**HAND2 (Heart- and neural crest derivatives-expressed protein 2) in Homo sapiens**

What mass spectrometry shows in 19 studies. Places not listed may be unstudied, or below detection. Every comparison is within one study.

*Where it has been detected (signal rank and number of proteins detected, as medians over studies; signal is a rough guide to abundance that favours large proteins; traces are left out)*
KCNR cells; no. 1900 of 8700 (1 study)
MAST109 cells; no. 2100 of 8700 (1 study)
Mast97 cells; no. 2300 of 8700 (1 study)
SH-SY5Y cells; no. 2400 of 7300 (12 studies, middle half 2200 to 3300)
SK-N-BE(2) cells; no. 2200 of 5600 (1 study)
SK-N-BE(2)-C cells; no. 2400 of 4700 (1 study)
NB1 cells; no. 3700 of 8300 (2 studies, 3100 to 4300)
SK-N-BE(2) cells (Homo sapiens with Human alphaherpesvirus 3); no. 3400 of 5600 (1 study)
BE(2)-C cells; no. 4400 of 7400 (1 study)
iPSC-derived cardiomyocytes; no. 7500 of 11000 (1 study)

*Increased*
human IMR-32 neuroblastoma cells stably transduced with shRNA lentivirus; PHLDA1 silencing vs control shRNA: 1.8x (n=5)
human NB1 neuroblastoma cells; ALKAL2 with lorlatinib vs ALKAL2 alone, 24 h: 1.4x (n=2)

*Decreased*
human SH-SY5Y neuroblastoma cells; retinoic acid (7 days) vs vehicle: quantified only in vehicle 7 d (n=3)
human SH-SY5Y neuroblastoma cells; differentiation for 10 days vs undifferentiated, wild type: 2x (n=3)
human SK-N-BE2 neuroblastoma cells; VZV infection (48 h) vs uninfected: 2.4x (n=12)
human SK-N-BE2 neuroblastoma cells; VZV infection (22 h) vs uninfected: 2.3x (n=4)

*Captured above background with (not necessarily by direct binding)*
anti-HA pull-downs from human SK-N-BE2 neuroblastoma cells expressing HA-tagged proteins; HA-NPHP4 S862N pull-down vs HA-GFP alone: quantified only in NPHP4 S862N (n=4)